Title: Pseudomonas aeruginosa PA14_05480, Putative monoamine oxidase

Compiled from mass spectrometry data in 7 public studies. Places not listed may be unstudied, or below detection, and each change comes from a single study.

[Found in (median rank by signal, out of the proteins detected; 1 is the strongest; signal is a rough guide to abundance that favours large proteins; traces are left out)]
- cultured cells	#540 of 2400 (7 studies, 420 to 1500)

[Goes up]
- nutrient-replete growth vs 48 h nitrogen starvation, in Pseudomonas aeruginosa UCBPP-PA14 cells in MOPS minimal medium: 5.3-fold (n=4)

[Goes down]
- 24 h carbon starvation (after nitrogen starvation) vs 48 h nitrogen starvation, in Pseudomonas aeruginosa UCBPP-PA14 cells in MOPS minimal medium: 2.5-fold (n=4)